# Histidine protein methyltransferase 1 homolog (Mettl18) in Rattus norvegicus

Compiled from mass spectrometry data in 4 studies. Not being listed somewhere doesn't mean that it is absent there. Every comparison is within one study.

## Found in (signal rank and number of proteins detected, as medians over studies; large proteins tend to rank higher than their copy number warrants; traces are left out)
• INS-1E cells | #740 of 10000 (1 study)
• heart primordium | #3000 of 7200 (1 study)
• thymus | #2400 of 3800 (1 study)
• spinal cord | #3400 of 7100 (1 study)
• primitive heart tube | #3800 of 7100 (1 study)

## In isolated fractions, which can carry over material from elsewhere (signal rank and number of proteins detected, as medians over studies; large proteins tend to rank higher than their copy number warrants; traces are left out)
• INS-1E cells, cytoplasm | #680 of 6800 (1 study)
• INS-1E cells, nucleus | #930 of 9300 (1 study)
• INS-1E cells, membranes | #1900 of 9300 (1 study)

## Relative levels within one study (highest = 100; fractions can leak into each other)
• fractions of INS-1E cells: cytoplasm 100, nucleus 69, whole 61, membranes 18

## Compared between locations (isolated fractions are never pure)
• membrane fraction vs total lysate, in Rattus norvegicus INS-1E cells: 4× lower (n=3)